# Proteome of the untreated fellow-eye retina in a mouse lens-induced myopia model (1 to 289 of 6088)

Young C57BL/6J mice wore a spectacle lens over one randomly chosen eye from postnatal day 21 to 35, which drives that eye to grow longer and become myopic. This page covers the retinas of the other eye, which carried no lens and serves as the within-animal control. Each retina was homogenized whole and analysed by label-free data-independent acquisition mass spectrometry.

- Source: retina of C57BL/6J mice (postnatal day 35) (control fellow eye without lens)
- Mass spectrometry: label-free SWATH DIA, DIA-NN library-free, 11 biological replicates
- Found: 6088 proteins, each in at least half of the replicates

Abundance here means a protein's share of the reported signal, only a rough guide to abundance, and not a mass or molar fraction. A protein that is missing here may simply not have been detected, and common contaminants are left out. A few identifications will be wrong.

| Rank | Gene | Description | Abundance (ppm) | Found in |
| --- | --- | --- | --- | --- |
| 1 | H4c1 | Histone H4 | 51000 | 11/11 |
| 2 | H3c1/H3c2 | Histone H3.1 | 41000 | 11/11 |
| 3 | H1-4 | Histone H1.4 | 27000 | 11/11 |
| 4 | Eno1 | Alpha-enolase | 17000 | 11/11 |
| 5 | Gapdh | Glyceraldehyde-3-phosphate dehydrogenase | 17000 | 11/11 |
| 6 | H2bc7 | Histone H2B type 1-F/J/L | 17000 | 11/11 |
| 7 | Ldha | L-lactate dehydrogenase A chain | 12000 | 11/11 |
| 8 | H2aj | Histone H2A.J | 11000 | 11/11 |
| 9 | H1-2 | Histone H1.2 | 11000 | 11/11 |
| 10 | Sag | S-arrestin | 11000 | 11/11 |
| 11 | Rho | Rhodopsin | 9700 | 11/11 |
| 12 | Gnat1 | Guanine nucleotide-binding protein G(t) subunit alpha-1 | 9400 | 11/11 |
| 13 | Rps27a | Ubiquitin-ribosomal protein eS31 fusion protein | 8800 | 11/11 |
| 14 | Tuba1a | Tubulin alpha-1A chain | 8100 | 11/11 |
| 15 | Pkm | Pyruvate kinase PKM | 8000 | 11/11 |
| 16 | Ckb | Creatine kinase B-type | 7700 | 11/11 |
| 17 | Actb/Actg1 | Actin, cytoplasmic 1 | 7600 | 11/11 |
| 18 | Gnb1 | Guanine nucleotide-binding protein G(I)/G(S)/G(T) subunit beta-1 | 7400 | 11/11 |
| 19 | Tubb5 | Tubulin beta-5 chain | 6800 | 11/11 |
| 20 | Slc25a4 | ADP/ATP translocase 1 | 6700 | 11/11 |
| 21 | Tuba4a | Tubulin alpha-4A chain | 6100 | 11/11 |
| 22 | Ywhae | 14-3-3 protein epsilon | 6000 | 11/11 |
| 23 | Atp1a3 | Sodium/potassium-transporting ATPase subunit alpha-3 | 5900 | 11/11 |
| 24 | Glul | Glutamine synthetase | 5300 | 11/11 |
| 25 | Atp5f1a | ATP synthase F(1) complex subunit alpha, mitochondrial | 5000 | 11/11 |
| 26 | Eef1a1 | Elongation factor 1-alpha 1 | 4500 | 11/11 |
| 27 | Aldoa | Fructose-bisphosphate aldolase A | 4500 | 11/11 |
| 28 | Mdh1 | Malate dehydrogenase, cytoplasmic | 4300 | 11/11 |
| 29 | Pgk1 | Phosphoglycerate kinase 1 | 4300 | 11/11 |
| 30 | Atp5f1b | ATP synthase F(1) complex catalytic subunit beta, mitochondrial | 4000 | 11/11 |
| 31 | Hspa8 | Heat shock cognate 71 kDa protein | 3900 | 11/11 |
| 32 | Tubb4a | Tubulin beta-4A chain | 3800 | 11/11 |
| 33 | Ppia | Peptidyl-prolyl cis-trans isomerase A | 3800 | 11/11 |
| 34 | Tpi1 | Triosephosphate isomerase | 3700 | 11/11 |
| 35 | Mdh2 | Malate dehydrogenase, mitochondrial | 3500 | 11/11 |
| 36 | H1-5 | Histone H1.5 | 3300 | 11/11 |
| 37 | Vdac1 | Non-selective voltage-gated ion channel VDAC1 | 3200 | 11/11 |
| 38 | Hbb-b1 | Hemoglobin subunit beta-1 | 3200 | 11/11 |
| 39 | H2az1/H2az2 | Histone H2A.Z | 3000 | 11/11 |
| 40 | Hsp90aa1 | Heat shock protein HSP 90-alpha | 2900 | 11/11 |
| 41 | Prph2 | Peripherin-2 | 2900 | 11/11 |
| 42 | Rcvrn | Recoverin | 2800 | 11/11 |
| 43 | Tuba8 | Tubulin alpha-8 chain | 2700 | 11/11 |
| 44 | Stxbp1 | Syntaxin-binding protein 1 | 2700 | 11/11 |
| 45 | Rs1 | Retinoschisin | 2500 | 11/11 |
| 46 | Rlbp1 | Retinaldehyde-binding protein 1 | 2500 | 11/11 |
| 47 | Pgam1 | Phosphoglycerate mutase 1 | 2400 | 11/11 |
| 48 | Got1 | Aspartate aminotransferase, cytoplasmic | 2400 | 11/11 |
| 49 | Syp | Synaptophysin | 2400 | 11/11 |
| 50 | Slc25a5 | ADP/ATP translocase 2 | 2400 | 11/11 |
| 51 | Tubb2a | Tubulin beta-2A chain | 2400 | 11/11 |
| 52 | Pdc | Phosducin | 2400 | 11/11 |
| 53 | Rab14 | Ras-related protein Rab-14 | 2400 | 11/11 |
| 54 | Slc25a3 | Solute carrier family 25 member 3 | 2300 | 11/11 |
| 55 | Rom1 | Rod outer segment membrane protein 1 | 2200 | 11/11 |
| 56 | Dpysl2 | Dihydropyrimidinase-related protein 2 | 2200 | 11/11 |
| 57 | Actbl2 | Beta-actin-like protein 2 | 2200 | 11/11 |
| 58 | Vim | Vimentin | 2200 | 11/11 |
| 59 | Ywhaz | 14-3-3 protein zeta/delta | 2200 | 11/11 |
| 60 | Hnrnpa3 | Heterogeneous nuclear ribonucleoprotein A3 | 2100 | 11/11 |
| 61 | H1-0 | Histone H1.0 | 2100 | 11/11 |
| 62 | Hnrnpu | Heterogeneous nuclear ribonucleoprotein U | 2100 | 11/11 |
| 63 | Tubb4b | Tubulin beta-4B chain | 1900 | 11/11 |
| 64 | Hnrnpa2b1 | Heterogeneous nuclear ribonucleoproteins A2/B1 | 1900 | 11/11 |
| 65 | Mif | Macrophage migration inhibitory factor | 1800 | 11/11 |
| 66 | Tkt | Transketolase | 1800 | 11/11 |
| 67 | Gnao1 | Guanine nucleotide-binding protein G(o) subunit alpha | 1700 | 11/11 |
| 68 | Ran | GTP-binding nuclear protein Ran | 1700 | 11/11 |
| 69 | Prdx2 | Peroxiredoxin-2 | 1700 | 11/11 |
| 70 | Hnrnpk | Heterogeneous nuclear ribonucleoprotein K | 1600 | 11/11 |
| 71 | Mtco2 | Cytochrome c oxidase subunit 2 | 1600 | 11/11 |
| 72 | Hba | Hemoglobin subunit alpha | 1600 | 11/11 |
| 73 | Ca2 | Carbonic anhydrase 2 | 1600 | 11/11 |
| 74 | Atp5mf | ATP synthase F(0) complex subunit f, mitochondrial | 1600 | 11/11 |
| 75 | Cltc | Clathrin heavy chain 1 | 1600 | 11/11 |
| 76 | Macroh2a1 | Core histone macro-H2A.1 | 1500 | 11/11 |
| 77 | Got2 | Aspartate aminotransferase, mitochondrial | 1500 | 11/11 |
| 78 | Gpi | Glucose-6-phosphate isomerase | 1500 | 11/11 |
| 79 | Ckmt1 | Creatine kinase U-type, mitochondrial | 1500 | 11/11 |
| 80 | Anp32a | Acidic leucine-rich nuclear phosphoprotein 32 family member A | 1500 | 11/11 |
| 81 | Epb41l2 | Band 4.1-like protein 2 | 1400 | 11/11 |
| 82 | Arf2 | ADP-ribosylation factor 2 | 1400 | 11/11 |
| 83 | Pcbp3 | Poly(rC)-binding protein 3 | 1400 | 11/11 |
| 84 | Sod1 | Superoxide dismutase [Cu-Zn] | 1400 | 11/11 |
| 85 | Hnrnpd | Heterogeneous nuclear ribonucleoprotein D0 | 1400 | 11/11 |
| 86 | Acta1 | Actin, alpha skeletal muscle | 1400 | 11/11 |
| 87 | Pde6a | Rod cGMP-specific 3',5'-cyclic phosphodiesterase subunit alpha | 1400 | 11/11 |
| 88 | Nme1 | Nucleoside diphosphate kinase A | 1400 | 11/11 |
| 89 | Hmgb1 | High mobility group protein B1 | 1400 | 11/11 |
| 90 | Lmnb1 | Lamin-B1 | 1400 | 11/11 |
| 91 | Nsf | Vesicle-fusing ATPase | 1300 | 11/11 |
| 92 | Prdx6 | Peroxiredoxin-6 | 1300 | 11/11 |
| 93 | H2bc26/H2bu2 | Histone H2B type 3-B | 1300 | 11/11 |
| 94 | Srsf4 | Serine/arginine-rich splicing factor 4 | 1300 | 11/11 |
| 95 | Syt1 | Synaptotagmin-1 | 1300 | 11/11 |
| 96 | Glo1 | Lactoylglutathione lyase | 1300 | 11/11 |
| 97 | Pebp1 | Phosphatidylethanolamine-binding protein 1 | 1200 | 11/11 |
| 98 | Park7 | Parkinson disease protein 7 homolog | 1200 | 11/11 |
| 99 | Gdi1 | Rab GDP dissociation inhibitor alpha | 1200 | 11/11 |
| 100 | Atp5po | ATP synthase peripheral stalk subunit OSCP, mitochondrial | 1200 | 11/11 |
| 101 | Slc2a1 | Solute carrier family 2, facilitated glucose transporter member 1 | 1200 | 11/11 |
| 102 | Pik3r2 | Phosphatidylinositol 3-kinase regulatory subunit beta | 1200 | 11/11 |
| 103 | Ywhag | 14-3-3 protein gamma | 1200 | 11/11 |
| 104 | Ldhb | L-lactate dehydrogenase B chain | 1200 | 11/11 |
| 105 | Arf4 | ADP-ribosylation factor 4 | 1200 | 11/11 |
| 106 | Anp32e | Acidic leucine-rich nuclear phosphoprotein 32 family member E | 1200 | 11/11 |
| 107 | Ddx17 | Probable ATP-dependent RNA helicase DDX17 | 1100 | 11/11 |
| 108 | Atp1b2 | Sodium/potassium-transporting ATPase subunit beta-2 | 1100 | 11/11 |
| 109 | Cfl1 | Cofilin-1 | 1100 | 11/11 |
| 110 | Hk1 | Hexokinase-1 | 1100 | 11/11 |
| 111 | Ncl | Nucleolin | 1100 | 11/11 |
| 112 | Ddx39b | Spliceosome RNA helicase Ddx39b | 1100 | 11/11 |
| 113 | Vdac2 | Non-selective voltage-gated ion channel VDAC2 | 1100 | 11/11 |
| 114 | Cycs | Cytochrome c, somatic | 1100 | 11/11 |
| 115 | Dpysl3 | Dihydropyrimidinase-related protein 3 | 1000 | 11/11 |
| 116 | Atp6v1a | V-type proton ATPase catalytic subunit A | 1000 | 11/11 |
| 117 | H1-1 | Histone H1.1 | 1000 | 11/11 |
| 118 | Asap2 | Arf-GAP with SH3 domain, ANK repeat and PH domain-containing protein 2 | 1000 | 11/11 |
| 119 | H2ax | Histone H2AX | 1000 | 11/11 |
| 120 | Atp1a1 | Sodium/potassium-transporting ATPase subunit alpha-1 | 1000 | 11/11 |
| 121 | Atp5f1c | ATP synthase F(1) complex subunit gamma, mitochondrial | 1000 | 11/11 |
| 122 | Rdh14 | Retinol dehydrogenase 14 | 1000 | 11/11 |
| 123 | Dnm1 | Dynamin-1 | 990 | 11/11 |
| 124 | Aldoc | Fructose-bisphosphate aldolase C | 980 | 11/11 |
| 125 | Atp6v1b2 | V-type proton ATPase subunit B, brain isoform | 980 | 11/11 |
| 126 | Ube2v2 | Ubiquitin-conjugating enzyme E2 variant 2 | 970 | 11/11 |
| 127 | Ncam1 | Neural cell adhesion molecule 1 | 970 | 11/11 |
| 128 | Rtn3 | Reticulon-3 | 940 | 11/11 |
| 129 | Sncb | Beta-synuclein | 940 | 11/11 |
| 130 | Hnrnpc | Heterogeneous nuclear ribonucleoproteins C1/C2 | 930 | 11/11 |
| 131 | Atp1b1 | Sodium/potassium-transporting ATPase subunit beta-1 | 930 | 11/11 |
| 132 | Aco2 | Aconitate hydratase, mitochondrial | 930 | 11/11 |
| 133 | Rbmxl1 | RNA binding motif protein, X-linked-like-1 | 930 | 11/11 |
| 134 | Hnrnph1 | Heterogeneous nuclear ribonucleoprotein H | 920 | 11/11 |
| 135 | Lmnb2 | Lamin-B2 | 920 | 11/11 |
| 136 | Pygm | Glycogen phosphorylase, muscle form | 910 | 11/11 |
| 137 | Prdx1 | Peroxiredoxin-1 | 910 | 11/11 |
| 138 | Cs | Citrate synthase, mitochondrial | 900 | 11/11 |
| 139 | Taldo1 | Transaldolase | 890 | 11/11 |
| 140 | Prdx5 | Peroxiredoxin-5, mitochondrial | 890 | 11/11 |
| 141 | Rab3a | Ras-related protein Rab-3A | 880 | 11/11 |
| 142 | Pfkp | ATP-dependent 6-phosphofructokinase, platelet type | 870 | 11/11 |
| 143 | Snrpe | Small nuclear ribonucleoprotein E | 870 | 11/11 |
| 144 | Dlat | Dihydrolipoyllysine-residue acetyltransferase component of pyruvate dehydrogenase complex, mitochondrial | 870 | 11/11 |
| 145 | Bsg | Basigin | 860 | 11/11 |
| 146 | Calr | Calreticulin | 860 | 11/11 |
| 147 | Uba1 | Ubiquitin-like modifier-activating enzyme 1 | 840 | 11/11 |
| 148 | Fam169a | Soluble lamin-associated protein of 75 kDa | 840 | 11/11 |
| 149 | Hnrnpab | Heterogeneous nuclear ribonucleoprotein A/B | 840 | 11/11 |
| 150 | Ndufa4 | Cytochrome c oxidase subunit NDUFA4 | 840 | 11/11 |
| 151 | Nono | Non-POU domain-containing octamer-binding protein | 830 | 11/11 |
| 152 | Hp1bp3 | Heterochromatin protein 1-binding protein 3 | 830 | 11/11 |
| 153 | Rac1 | Ras-related C3 botulinum toxin substrate 1 | 820 | 11/11 |
| 154 | Marcks | Myristoylated alanine-rich C-kinase substrate | 820 | 11/11 |
| 155 | Rbp3 | Retinol-binding protein 3 | 810 | 11/11 |
| 156 | Srsf2 | Serine/arginine-rich splicing factor 2 | 810 | 11/11 |
| 157 | Afg2a | ATPase family gene 2 protein homolog A | 800 | 11/11 |
| 158 | Snrpd3 | Small nuclear ribonucleoprotein Sm D3 | 790 | 11/11 |
| 159 | Uqcrb | Cytochrome b-c1 complex subunit 7 | 790 | 11/11 |
| 160 | Tubb6 | Tubulin beta-6 chain | 790 | 11/11 |
| 161 | Hsp90b1 | Endoplasmin | 780 | 11/11 |
| 162 | Npm1 | Nucleophosmin | 770 | 11/11 |
| 163 | Eno2 | Gamma-enolase | 760 | 11/11 |
| 164 | Cox6c | Cytochrome c oxidase subunit 6C | 760 | 11/11 |
| 165 | Calb2 | Calretinin | 760 | 11/11 |
| 166 | Slc12a5 | Solute carrier family 12 member 5 | 760 | 11/11 |
| 167 | Ube2n | Ubiquitin-conjugating enzyme E2 N | 750 | 11/11 |
| 168 | Tubb3 | Tubulin beta-3 chain | 750 | 11/11 |
| 169 | Sv2a | Synaptic vesicle glycoprotein 2A | 750 | 11/11 |
| 170 | Idh1 | Isocitrate dehydrogenase [NADP] cytoplasmic | 740 | 11/11 |
| 171 | Eif4a1 | Eukaryotic initiation factor 4A-I | 740 | 11/11 |
| 172 | Rdh12 | Retinol dehydrogenase 12 | 730 | 11/11 |
| 173 | Ptms | Parathymosin | 730 | 11/11 |
| 174 | Hnrnpa1 | Heterogeneous nuclear ribonucleoprotein A1 | 720 | 11/11 |
| 175 | Impdh1 | Inosine-5'-monophosphate dehydrogenase 1 | 720 | 11/11 |
| 176 | Snca | Alpha-synuclein | 720 | 11/11 |
| 177 | Cox6b1 | Cytochrome c oxidase subunit 6B1 | 720 | 11/11 |
| 178 | Gpm6a | Neuronal membrane glycoprotein M6-a | 720 | 11/11 |
| 179 | Hspd1 | 60 kDa heat shock protein, mitochondrial | 720 | 11/11 |
| 180 | Hmgb2 | High mobility group protein B2 | 720 | 11/11 |
| 181 | Rpl27a | Large ribosomal subunit protein uL15 | 720 | 11/11 |
| 182 | Ddah1 | N(G),N(G)-dimethylarginine dimethylaminohydrolase 1 | 710 | 11/11 |
| 183 | Hmgb3 | High mobility group protein B3 | 710 | 11/11 |
| 184 | Uqcrq | Cytochrome b-c1 complex subunit 8 | 700 | 11/11 |
| 185 | Rps9 | Small ribosomal subunit protein uS4 | 700 | 11/11 |
| 186 | Snrpb | Small nuclear ribonucleoprotein-associated protein B | 700 | 11/11 |
| 187 | Slc1a3 | Excitatory amino acid transporter 1 | 700 | 11/11 |
| 188 | Atp6v0a1 | V-type proton ATPase 116 kDa subunit a 1 | 690 | 11/11 |
| 189 | Sfpq | Splicing factor, proline- and glutamine-rich | 690 | 11/11 |
| 190 | Atp6v0c | V-type proton ATPase 16 kDa proteolipid subunit c | 680 | 11/11 |
| 191 | Rab1b | Ras-related protein Rab-1B | 680 | 11/11 |
| 192 | Uchl1 | Ubiquitin carboxyl-terminal hydrolase isozyme L1 | 680 | 11/11 |
| 193 | Srsf3 | Serine/arginine-rich splicing factor 3 | 670 | 11/11 |
| 194 | Ppa1 | Inorganic pyrophosphatase | 670 | 11/11 |
| 195 | Sumo2 | Small ubiquitin-related modifier 2 | 670 | 11/11 |
| 196 | Gstp1 | Glutathione S-transferase P 1 | 670 | 11/11 |
| 197 | Rps15a | Small ribosomal subunit protein uS8 | 660 | 11/11 |
| 198 | Hprt1 | Hypoxanthine-guanine phosphoribosyltransferase | 660 | 11/11 |
| 199 | Ywhab | 14-3-3 protein beta/alpha | 660 | 11/11 |
| 200 | Hdgf | Hepatoma-derived growth factor | 650 | 11/11 |
| 201 | Sub1 | Activated RNA polymerase II transcriptional coactivator p15 | 640 | 11/11 |
| 202 | Hspa1a | Heat shock 70 kDa protein 1A | 640 | 11/11 |
| 203 | Pura | Transcriptional activator protein Pur-alpha | 630 | 11/11 |
| 204 | Hnrnpm | Heterogeneous nuclear ribonucleoprotein M | 630 | 11/11 |
| 205 | Snap91 | Clathrin coat assembly protein AP180 | 630 | 11/11 |
| 206 | Cyc1 | Cytochrome c1, heme protein, mitochondrial | 630 | 11/11 |
| 207 | Rps3 | Small ribosomal subunit protein uS3 | 630 | 11/11 |
| 208 | Crmp1 | Dihydropyrimidinase-related protein 1 | 620 | 11/11 |
| 209 | Fus | RNA-binding protein FUS | 610 | 11/11 |
| 210 | Uqcrc1 | Cytochrome b-c1 complex subunit 1, mitochondrial | 610 | 11/11 |
| 211 | Arl3 | ADP-ribosylation factor-like protein 3 | 600 | 11/11 |
| 212 | Rab11b | Ras-related protein Rab-11B | 600 | 11/11 |
| 213 | Ak1 | Adenylate kinase isoenzyme 1 | 600 | 11/11 |
| 214 | Cox4i1 | Cytochrome c oxidase subunit 4 isoform 1, mitochondrial | 600 | 11/11 |
| 215 | Cisd1 | CDGSH iron-sulfur domain-containing protein 1 | 590 | 11/11 |
| 216 | Atp6v1e1 | V-type proton ATPase subunit E 1 | 590 | 11/11 |
| 217 | Syngr1 | Synaptogyrin-1 | 580 | 11/11 |
| 218 | Slc6a11 | Sodium- and chloride-dependent GABA transporter 3 | 580 | 11/11 |
| 219 | Rps26 | Small ribosomal subunit protein eS26 | 580 | 11/11 |
| 220 | Rps4x | Small ribosomal subunit protein eS4 | 580 | 11/11 |
| 221 | Crym | Ketimine reductase mu-crystallin | 580 | 11/11 |
| 222 | Vcp | Transitional endoplasmic reticulum ATPase | 580 | 11/11 |
| 223 | Ywhaq | 14-3-3 protein theta | 580 | 11/11 |
| 224 | Pfn1 | Profilin-1 | 580 | 11/11 |
| 225 | Rhoa | Transforming protein RhoA | 580 | 11/11 |
| 226 | Rps18 | Small ribosomal subunit protein uS13 | 580 | 11/11 |
| 227 | Pcbp2 | Poly(rC)-binding protein 2 | 580 | 11/11 |
| 228 | Pdha1 | Pyruvate dehydrogenase E1 component subunit alpha, somatic form, mitochondrial | 570 | 11/11 |
| 229 | Hspa5 | Endoplasmic reticulum chaperone BiP | 570 | 11/11 |
| 230 | Synpr | Synaptoporin | 570 | 11/11 |
| 231 | Idh3a | Isocitrate dehydrogenase [NAD] subunit alpha, mitochondrial | 570 | 11/11 |
| 232 | Ddah2 | Putative hydrolase DDAH2 | 570 | 11/11 |
| 233 | Rab7a | Ras-related protein Rab-7a | 570 | 11/11 |
| 234 | Grk1 | Rhodopsin kinase GRK1 | 560 | 11/11 |
| 235 | Pfkl | ATP-dependent 6-phosphofructokinase, liver type | 550 | 11/11 |
| 236 | Ptges3 | Prostaglandin E synthase 3 | 550 | 11/11 |
| 237 | Atp5f1d | ATP synthase F(1) complex subunit delta, mitochondrial | 550 | 11/11 |
| 238 | Ctnnb1 | Catenin beta-1 | 550 | 11/11 |
| 239 | Vdac3 | Non-selective voltage-gated ion channel VDAC3 | 550 | 11/11 |
| 240 | Pdia3 | Protein disulfide-isomerase A3 | 550 | 11/11 |
| 241 | Sptan1 | Spectrin alpha chain, non-erythrocytic 1 | 550 | 11/11 |
| 242 | Hint1 | Adenosine 5'-monophosphoramidase HINT1 | 550 | 11/11 |
| 243 | Stx3 | Syntaxin-3 | 540 | 11/11 |
| 244 | Tubb2b | Tubulin beta-2B chain | 540 | 11/11 |
| 245 | Rab35 | Ras-related protein Rab-35 | 540 | 11/11 |
| 246 | Ahcy | Adenosylhomocysteinase | 540 | 11/11 |
| 247 | Map1b | Microtubule-associated protein 1B | 540 | 11/11 |
| 248 | Impa1 | Inositol monophosphatase 1 | 540 | 11/11 |
| 249 | Rpl22 | Large ribosomal subunit protein eL22 | 540 | 11/11 |
| 250 | Hsp90ab1 | Heat shock protein HSP 90-beta | 530 | 11/11 |
| 251 | Syncrip | Heterogeneous nuclear ribonucleoprotein Q | 530 | 11/11 |
| 252 | Rab5a | Ras-related protein Rab-5A | 530 | 11/11 |
| 253 | Atp5me | ATP synthase F(0) complex subunit e, mitochondrial | 530 | 11/11 |
| 254 | Uqcr10 | Cytochrome b-c1 complex subunit 9 | 530 | 11/11 |
| 255 | Slc25a22 | Mitochondrial glutamate carrier 1 | 530 | 11/11 |
| 256 | Capza2 | F-actin-capping protein subunit alpha-2 | 520 | 11/11 |
| 257 | Agpat3 | 1-acyl-sn-glycerol-3-phosphate acyltransferase gamma | 520 | 11/11 |
| 258 | Pcbp1 | Poly(rC)-binding protein 1 | 520 | 11/11 |
| 259 | Dstn | Destrin | 520 | 11/11 |
| 260 | Canx | Calnexin | 520 | 11/11 |
| 261 | Psip1 | PC4 and SFRS1-interacting protein | 520 | 11/11 |
| 262 | Rps6 | Small ribosomal subunit protein eS6 | 510 | 11/11 |
| 263 | Khsrp | Far upstream element-binding protein 2 | 510 | 11/11 |
| 264 | Rps16 | Small ribosomal subunit protein uS9 | 510 | 11/11 |
| 265 | Eef2 | Elongation factor 2 | 510 | 11/11 |
| 266 | Alyref | THO complex subunit 4 | 510 | 11/11 |
| 267 | Slc25a12 | Electrogenic aspartate/glutamate antiporter SLC25A12, mitochondrial | 510 | 11/11 |
| 268 | Ctsd | Cathepsin D | 510 | 11/11 |
| 269 | Pfn2 | Profilin-2 | 510 | 11/11 |
| 270 | Atp5pd | ATP synthase peripheral stalk subunit d, mitochondrial | 510 | 11/11 |
| 271 | Pde6b | Rod cGMP-specific 3',5'-cyclic phosphodiesterase subunit beta | 500 | 11/11 |
| 272 | Elavl1 | ELAV-like protein 1 | 500 | 11/11 |
| 273 | Ddx5 | Probable ATP-dependent RNA helicase DDX5 | 500 | 11/11 |
| 274 | Ppp2r1a | Serine/threonine-protein phosphatase 2A 65 kDa regulatory subunit A alpha isoform | 490 | 11/11 |
| 275 | Atp5pb | ATP synthase peripheral stalk subunit b, mitochondrial | 490 | 11/11 |
| 276 | Camk2d | Calcium/calmodulin-dependent protein kinase type II subunit delta | 490 | 11/11 |
| 277 | Tceal5 | Transcription elongation factor A protein-like 5 | 490 | 11/11 |
| 278 | Ndufa13 | NADH dehydrogenase [ubiquinone] 1 alpha subcomplex subunit 13 | 490 | 11/11 |
| 279 | Ap2m1 | AP-2 complex subunit mu | 490 | 11/11 |
| 280 | Myef2 | Myelin expression factor 2 | 490 | 11/11 |
| 281 | Dlst | Dihydrolipoyllysine-residue succinyltransferase component of 2-oxoglutarate dehydrogenase complex, mitochondrial | 480 | 11/11 |
| 282 | Gnb3 | Guanine nucleotide-binding protein G(I)/G(S)/G(T) subunit beta-3 | 480 | 11/11 |
| 283 | Cryaa | Alpha-crystallin A chain | 480 | 8/11 |
| 284 | Mapre3 | Microtubule-associated protein RP/EB family member 3 | 480 | 11/11 |
| 285 | Set | Protein SET | 480 | 11/11 |
| 286 | Unc119 | Protein unc-119 homolog A | 480 | 11/11 |
| 287 | Macroh2a2 | Core histone macro-H2A.2 | 480 | 11/11 |
| 288 | Sptbn1 | Spectrin beta chain, non-erythrocytic 1 | 480 | 11/11 |
| 289 | Khdrbs1 | KH domain-containing, RNA-binding, signal transduction-associated protein 1 | 480 | 11/11 |

Rod photoreceptor proteins rank near the top, including rhodopsin, S-arrestin, the rod transducin subunit Gnat1, recoverin and peripherin-2, alongside the Müller glia markers glutamine synthetase and retinaldehyde-binding protein 1. Histones and glycolytic enzymes are also prominent, consistent with a cell-dense tissue that depends heavily on glycolysis. Hemoglobin comes from blood in the tissue, and because both eyes share one animal, a lensed fellow eye may have some systemic influence on this control retina.